**Mesocricetus auratus Aco2 (Aconitate hydratase mitochondrial) [A0A1U8BGS0]**

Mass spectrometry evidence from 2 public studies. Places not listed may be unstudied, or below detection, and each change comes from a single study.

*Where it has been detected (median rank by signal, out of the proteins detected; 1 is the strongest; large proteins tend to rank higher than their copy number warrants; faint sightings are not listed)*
- inferior colliculus: no. 18 of 5000 (1 study)
- BHK-21 cells: no. 100 of 7000 (1 study)

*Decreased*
- hamster BHK-21 fibroblast cells; 4 °C cold exposure vs 37 °C: 1.6x (n=4)